## RNA polymerase II-associated protein 3 (RPAP3) in Homo sapiens (entries 1 to 226 of 680)

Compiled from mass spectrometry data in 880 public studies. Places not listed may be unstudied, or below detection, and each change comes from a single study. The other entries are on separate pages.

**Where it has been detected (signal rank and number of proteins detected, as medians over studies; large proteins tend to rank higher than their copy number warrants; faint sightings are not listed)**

- A549 cells (Homo sapiens with Simian adenovirus Y25 with Severe acute respiratory syndrome coronavirus 2) [rank 380 of 6400 (1 study)]
- SNU-C5 cells (Homo sapiens with Escherichia coli) [rank 520 of 9100 (1 study)]
- SNU-C5 cells [rank 490 of 8000 (1 study)]
- NALM-6 cells [rank 510 of 8100 (1 study)]
- embryoid bodies [rank 490 of 7200 (1 study)]
- RC-K8 cells [rank 590 of 7800 (1 study)]
- OCI-Ly1 cells [rank 620 of 7900 (1 study)]
- MEL202 R625G-DEG cells [rank 630 of 7900 (1 study)]
- intermediate monocytes [rank 460 of 4100 (1 study)]
- osteosarcoma cells [rank 610 of 7100 (1 study)]
- A549-hACE2 cells (Homo sapiens with Severe acute respiratory syndrome coronavirus 2) [rank 620 of 6700 (1 study)]
- giant cell tumor of bone cells [rank 650 of 7000 (1 study)]
- A549-hACE2 cells [rank 650 of 6700 (1 study)]
- 1BR3-hTERT cells [rank 690 of 7400 (1 study)]
- LM2 cells [rank 730 of 7400 (1 study)]
- bone marrow mesenchymal stem cells [rank 720 of 7100 (1 study)]
- MUTZ-3 cells [rank 570 of 4200 (1 study)]
- urothelial cells (Homo sapiens with BK polyomavirus) [rank 820 of 7500 (1 study)]
- cancer cell lines [rank 800 of 6900 (2 studies, 630 to 960)]
- MDA-MB-231-LM2 cells [rank 720 of 5600 (1 study)]
- urothelial cells [rank 850 of 7500 (1 study)]
- iPSC-derived neuronal cells [rank 860 of 7600 (1 study)]
- mammary epithelial and breast cancer cell lines [rank 650 of 4300 (1 study)]
- renal proximal tubular epithelial cells (Homo sapiens with BK polyomavirus) [rank 890 of 7500 (1 study)]
- stem cell-derived cerebral organoids [rank 780 of 5600 (1 study)]
- fibroblasts (Homo sapiens with human cytomegalovirus) [rank 840 of 6600 (1 study)]
- MRC-5 cells (Homo sapiens with Simian adenovirus Y25 with Severe acute respiratory syndrome coronavirus 2) [rank 800 of 5900 (1 study)]
- renal proximal tubular epithelial cells [rank 930 of 7500 (1 study)]
- 293T cells (Homo sapiens with Severe acute respiratory syndrome coronavirus 2) [rank 960 of 7600 (1 study)]
- TEX cells [rank 910 of 6800 (1 study)]
- GP2d cells [rank 880 of 6200 (1 study)]
- SNU-423 cells [rank 910 of 6600 (1 study)]
- HaCaT cells (Homo sapiens with Human alphaherpesvirus 1) [rank 850 of 5800 (1 study)]
- T-ALL cells [rank 970 of 7500 (1 study)]
- HCCLM3 cells [rank 860 of 5800 (1 study)]
- mesangial cells [rank 950 of 6800 (1 study)]
- MOLT-4 cells [rank 860 of 5600 (2 studies, 690 to 1000)]
- KBM-7 cells [rank 1000 of 7500 (1 study)]
- SUIT-2.028 cells [rank 500 of 1700 (1 study)]
- NCI-H1568 cells [rank 1000 of 7200 (1 study)]
- TIG-3 cells [rank 980 of 6700 (1 study)]
- cultured breast cell line [rank 1000 of 6900 (1 study)]
- 1321N1 cells [rank 1300 of 11000 (1 study)]
- osteoblasts [rank 1000 of 7100 (1 study)]
- testis [rank 940 of 5700 (1 study)]
- T2 cells [rank 850 of 4700 (1 study)]
- MCF7 and T47D cells [rank 1100 of 7400 (1 study)]
- fibroblasts (Homo sapiens with Murine respirovirus) [rank 1200 of 7300 (1 study)]
- U1 cells (Homo sapiens with Human immunodeficiency virus 1) [rank 1100 of 6400 (1 study)]
- HFFF-TERT fibroblasts [rank 1100 of 6900 (2 studies, 1000 to 1200)]
- KM12L4a cells [rank 1000 of 5600 (1 study)]
- HFFF2 cells (Homo sapiens with Human betaherpesvirus 5) [rank 1200 of 6800 (1 study)]
- HLE-B3 cells [rank 970 of 4600 (1 study)]
- BeWo b30 cells [rank 910 of 4000 (1 study)]
- HFFF-TERT fibroblasts (Homo sapiens with Human betaherpesvirus 5) [rank 1200 of 7000 (2 studies, 1100 to 1300)]
- SW1990 cells [rank 1200 of 7000 (1 study)]
- Ewing sarcoma xenograft tumors (Homo sapiens with Mus musculus) [rank 1100 of 5600 (1 study)]
- iPSC-derived neural cells [rank 1300 of 8300 (1 study)]
- THP-1 macrophages (Homo sapiens with Vaccinia virus) [rank 1200 of 7200 (1 study)]
- HFFF-TERT fibroblasts (Homo sapiens with Vaccinia virus) [rank 1200 of 6900 (2 studies, 1100 to 1300)]
- K029A cells [rank 1200 of 6600 (1 study)]
- foreskin fibroblasts [rank 1300 of 7200 (1 study)]
- SK-MEL-28 cells [rank 1600 of 11000 (1 study)]
- ovarian clear cell carcinoma cells [rank 1200 of 6100 (1 study)]
- naive pluripotent stem cells [rank 990 of 4300 (1 study)]
- Huh7 cells (Homo sapiens with SARS coronavirus) [rank 1200 of 6500 (1 study)]
- BT-549 cells [rank 1300 of 7000 (3 studies, 860 to 2400)]
- QBI-293 cells [rank 1300 of 7000 (1 study)]
- mature monocyte-derived dendritic cells (Homo sapiens with human herpesvirus 1) [rank 960 of 3800 (1 study)]
- kidney tubular epithelial cells [rank 1500 of 9200 (1 study)]
- fibroblasts [rank 1300 of 7300 (3 studies, 1200 to 3600)]
- LNCaP AI cells [rank 1300 of 6700 (1 study)]
- fibroblasts (Homo sapiens with Human betaherpesvirus 5) [rank 1400 of 6900 (1 study)]
- Hep3B2.1-7 cells [rank 1300 of 6600 (1 study)]
- SKOV3-IP1 cells [rank 1300 of 6300 (1 study)]
- Huh7 cells (Homo sapiens with MERS coronavirus) [rank 1400 of 6900 (1 study)]
- HEK293A cells [rank 1100 of 4400 (1 study)]
- A549 cells (Homo sapiens with Severe acute respiratory syndrome coronavirus 2) [rank 1100 of 4500 (3 studies, 1100 to 1200)]
- U937 cells [rank 1200 of 5400 (6 studies, 980 to 1700)]
- dermal microvascular endothelial cells [rank 1400 of 6700 (2 studies, 950 to 1800)]
- HUVEC-CS cells [rank 1300 of 5900 (1 study)]
- COR-L24 cells [rank 1600 of 8500 (1 study)]
- monocyte-derived mature dendritic cells (Homo sapiens with Human alphaherpesvirus 2) [rank 1100 of 3900 (1 study)]
- mature monocyte-derived dendritic cells (Homo sapiens with human herpesvirus 2) [rank 1100 of 3800 (1 study)]
- CHME3 cells [rank 1100 of 3800 (1 study)]
- SW480 and SW620 cells [rank 1100 of 3700 (1 study)]
- Patu-T cells [rank 930 of 2800 (1 study)]
- NCI-H929 cells [rank 1600 of 8500 (1 study)]
- pancreatic cancer cells [rank 1500 of 7000 (2 studies, 1400 to 1500)]
- HEL92.1.7 cells [rank 1400 of 5800 (1 study)]
- WM239A cells [rank 1500 of 7200 (1 study)]
- JeKo-1 cells [rank 1300 of 5500 (1 study)]
- A549-ACE2 cells (Homo sapiens with Severe acute respiratory syndrome coronavirus 2) [rank 1300 of 5700 (3 studies, 840 to 2500)]
- Merkel cell carcinoma xenograft tumor (Homo sapiens with Mus musculus) [rank 1800 of 11000 (1 study)]
- RKO cells [rank 1400 of 5900 (7 studies, 340 to 2200)]
- OV81.2 cells [rank 1500 of 7200 (1 study)]
- colorectal cancer organoids [rank 1400 of 6300 (2 studies, 840 to 2100)]
- A549-ACE2 cells [rank 1400 of 5700 (3 studies, 780 to 2200)]
- LS1034 cells [rank 1600 of 7900 (1 study)]
- luminal progenitor cells [rank 1400 of 5800 (1 study)]
- blood serum [rank 670 of 1300 (1 study)]
- SCC13 cells [rank 1200 of 4400 (1 study)]
- Ewing sarcoma cells [rank 1600 of 7300 (1 study)]
- HFFF-TERT fibroblasts (Homo sapiens with human cytomegalovirus) [rank 1400 of 5800 (1 study)]
- monocyte-derived mature dendritic cells (Homo sapiens with Human alphaherpesvirus 1) [rank 1200 of 3900 (1 study)]
- T24 cells [rank 1400 of 5700 (3 studies, 1300 to 2700)]
- PSN1 cells [rank 1800 of 8900 (1 study)]
- GAMG cells [rank 1600 of 7000 (2 studies, 1500 to 1600)]
- H1299 cells [rank 1600 of 7300 (3 studies, 1500 to 2500)]
- Calu-3 cells (Homo sapiens with Severe acute respiratory syndrome coronavirus 2) [rank 1700 of 7400 (3 studies, 1300 to 3400)]
- Caco-2 cells (Homo sapiens with Severe acute respiratory syndrome coronavirus 2) [rank 1400 of 5100 (4 studies, 1100 to 1600)]
- SK-BR-3 cells [rank 1400 of 5700 (2 studies, 1100 to 1800)]
- SW480 cells [rank 1600 of 6700 (8 studies, middle half 1300 to 2100)]
- SET-2 cells [rank 1500 of 5900 (1 study)]
- SEM cells [rank 1800 of 8100 (1 study)]
- A549 cells [rank 1600 of 6400 (25 studies, middle half 1100 to 2000)]
- 143B cells [rank 1300 of 4500 (1 study)]
- HPAC cells [rank 1500 of 6100 (1 study)]
- KCNR cells [rank 1800 of 8700 (1 study)]
- MAST109 cells [rank 1800 of 8700 (1 study)]
- 293T cells [rank 1400 of 5400 (2 studies, 960 to 1900)]
- SW620 cells [rank 1600 of 6500 (5 studies, 1200 to 2400)]
- retinal pigment epithelium [rank 1700 of 7100 (1 study)]
- Flp-In T-REx 293 cells [rank 1800 of 8300 (1 study)]
- ME-1 cells [rank 1500 of 5800 (1 study)]
- HaCaT cells [rank 1800 of 8400 (3 studies, 810 to 2600)]
- SK-OV-3 cells [rank 1300 of 4400 (4 studies, 310 to 2100)]
- induced pluripotent stem cells [rank 1700 of 7300 (17 studies, middle half 1300 to 2100)]
- Mast97 cells [rank 1900 of 8700 (1 study)]
- A2780 cells [rank 1600 of 6100 (4 studies, 960 to 2600)]
- SiHa cells (Homo sapiens with Human papillomavirus type 16) [rank 1300 of 3900 (1 study)]
- DAOY cells [rank 1600 of 5900 (2 studies, 1400 to 1700)]
- Huh7 cells [rank 1700 of 7400 (9 studies, middle half 1300 to 2200)]
- mammary xenograft tumor (Homo sapiens with Mus musculus) [rank 1800 of 8100 (1 study)]
- B cells [rank 1400 of 4900 (2 studies, 1200 to 1600)]
- KMS-34 cells [rank 1400 of 4700 (1 study)]
- PLB-985 cells [rank 1600 of 5900 (1 study)]
- AsPC-1 cells [rank 1500 of 5300 (2 studies, 1400 to 1600)]
- RD cells (Homo sapiens with Enterovirus A71) [rank 1000 of 2600 (1 study)]
- UT-7 cells [rank 1600 of 5900 (1 study)]
- T-REx-293 cells [rank 1700 of 7100 (2 studies, 1200 to 2200)]
- prostate cancer cells [rank 1600 of 5800 (2 studies, 1200 to 1900)]
- Kasumi-1 cells [rank 1400 of 4500 (3 studies, 720 to 1800)]
- NB1 cells [rank 1900 of 8300 (2 studies, 900 to 2900)]
- Ishikawa cells [rank 1500 of 5400 (2 studies, 830 to 2200)]
- HL-60 cells [rank 1600 of 5700 (3 studies, 680 to 2300)]
- A549 cells (Homo sapiens with Influenza A virus) [rank 1800 of 7100 (4 studies, 1700 to 2600)]
- Panc 10.05 cells [rank 1600 of 5500 (1 study)]
- Huh7 cells (Homo sapiens with Severe acute respiratory syndrome coronavirus 2) [rank 1600 of 5900 (2 studies, 1300 to 2000)]
- HEK293T cells [rank 1500 of 5200 (45 studies, middle half 1100 to 1900)]
- MRC-5 cells [rank 1500 of 4700 (2 studies, 840 to 2100)]
- GSC456 glioblastoma stem cells [rank 1800 of 7000 (1 study)]
- PL-21 cells [rank 1600 of 5700 (1 study)]
- HPAF-II cells [rank 1500 of 4900 (1 study)]
- ML-2 cells [rank 1600 of 5800 (1 study)]
- KYSE-270 cells [rank 1900 of 8300 (1 study)]
- MDA-MB-468 cells [rank 1700 of 6200 (4 studies, 980 to 1800)]
- H460 cells [rank 1700 of 6500 (1 study)]
- Flp-In 293 cells [rank 1900 of 7700 (1 study)]
- HT-29 cells [rank 2000 of 8300 (4 studies, 340 to 2200)]
- KG-1a cells [rank 1700 of 6000 (1 study)]
- U-87 MG cells [rank 1900 of 7400 (3 studies, 1800 to 2700)]
- Ramos cells [rank 1600 of 5500 (4 studies, 1200 to 1800)]
- RS4;11 cells [rank 1700 of 5800 (1 study)]
- SD-1 cells [rank 1600 of 5700 (1 study)]
- OCI-AML5 cells [rank 1700 of 5900 (1 study)]
- LS180 cells [rank 2300 of 11000 (1 study)]
- cervical squamous cell carcinoma cells [rank 1700 of 6300 (1 study)]
- A673 cells [rank 1700 of 5900 (2 studies, 860 to 2500)]
- HEK293 cells [rank 1700 of 6000 (46 studies, middle half 1400 to 2200)]
- astrocytes [rank 1100 of 2400 (1 study)]
- ACHN cells [rank 1300 of 3400 (1 study)]
- telencephalic organoids [rank 1700 of 5900 (1 study)]
- embryonic stem cells [rank 1900 of 7200 (5 studies, 470 to 2200)]
- VM-Cub-1 cells [rank 1100 of 2400 (1 study)]
- MM6 cells [rank 1700 of 5900 (1 study)]
- colon cancer cells [rank 1700 of 6100 (1 study)]
- SIG-M5 cells [rank 1700 of 5800 (1 study)]
- RMG-1 cells [rank 1100 of 2500 (1 study)]
- NB4 cells [rank 1600 of 4900 (2 studies, 1400 to 1700)]
- A375 cells [rank 1700 of 6000 (13 studies, middle half 1300 to 2000)]
- prostate tumor orthograft (Homo sapiens with Mus musculus) [rank 1200 of 3000 (1 study)]
- pericytes (Homo sapiens with Severe acute respiratory syndrome coronavirus 2) [rank 1800 of 6500 (1 study)]
- JJN-3 cells [rank 2100 of 8400 (1 study)]
- gastric cancer cell lines [rank 2000 of 7500 (1 study)]
- CD34+ hematopoietic stem/progenitor cells [rank 1900 of 7000 (1 study)]
- OVCAR-3 cells [rank 1900 of 7300 (3 studies, 1100 to 2000)]
- UM-UC-3 cells [rank 1500 of 4100 (2 studies, 1300 to 1700)]
- cultured cancer cells [rank 2100 of 8300 (1 study)]
- Caco-2 cells [rank 1600 of 5200 (5 studies, 1100 to 2800)]
- EBC-1 cells [rank 1600 of 5000 (2 studies)]
- iPSC-derived midbrain progenitor cells [rank 1900 of 6700 (1 study)]
- SUM159PT cells [rank 1700 of 5600 (5 studies, 850 to 2300)]
- NT2 cells [rank 1800 of 6100 (2 studies, 1300 to 2300)]
- OCI-AML2 cells [rank 1700 of 5200 (2 studies)]
- H9 embryonic stem cells [rank 1600 of 4600 (1 study)]
- U2OS cells [rank 1700 of 5200 (18 studies, middle half 1300 to 2200)]
- K562 cells [rank 1800 of 6000 (22 studies, middle half 1500 to 2300)]
- BT-20 cells [rank 2100 of 8100 (1 study)]
- pericytes (Homo sapiens with Human immunodeficiency virus 1 with Severe acute respiratory syndrome coronavirus 2) [rank 1900 of 6500 (1 study)]
- hTERT RPE-1 cells [rank 2000 of 7100 (3 studies, 880 to 2200)]
- SW1463 cells [rank 2200 of 8600 (1 study)]
- THP-1 cells [rank 1600 of 4600 (18 studies, middle half 1300 to 2300)]
- BT-474 cells [rank 1800 of 5800 (4 studies, 830 to 2600)]
- Panc-1 cells [rank 1800 of 6200 (6 studies, 1400 to 2300)]
- iPSC-derived cortical neurons [rank 1600 of 4600 (1 study)]
- KG-1 cells [rank 1800 of 6000 (1 study)]
- HPNE cells [rank 1700 of 4900 (1 study)]
- mesenchymal stem cells [rank 2000 of 6900 (2 studies, 1800 to 2100)]
- 22Rv1 cells [rank 1700 of 5200 (7 studies, 800 to 2700)]
- MD55A3 cells [rank 2100 of 7700 (1 study)]
- lymphoma cell lines [rank 2300 of 9100 (1 study)]
- VL-17A cells [rank 1900 of 6100 (1 study)]
- NCH82 cells [rank 1200 of 2600 (1 study)]
- iPSC-derived retinal pigment epithelium [rank 2100 of 7600 (1 study)]
- HCT-15 cells [rank 1900 of 5900 (2 studies, 920 to 2800)]
- NT2-D1 cells [rank 1700 of 4800 (1 study)]
- kidney [rank 1900 of 6400 (1 study)]
- iPSC-derived astrocytes (Homo sapiens with JC polyomavirus) [rank 2100 of 7600 (1 study)]
- KM12 cells [rank 1800 of 5500 (2 studies, 1300 to 2300)]
- MO3.13 cells [rank 1400 of 3200 (1 study)]
- Hs 578T cells [rank 1800 of 5600 (2 studies, 920 to 2800)]
- HFFF2 cells [rank 2000 of 6700 (1 study)]
- A549 cells (Homo sapiens with Human adenovirus C serotype 5) [rank 1800 of 5600 (1 study)]
- HCT116 cells [rank 1800 of 5400 (32 studies, middle half 1400 to 2200)]
- urothelial tumoroids [rank 1500 of 3800 (1 study)]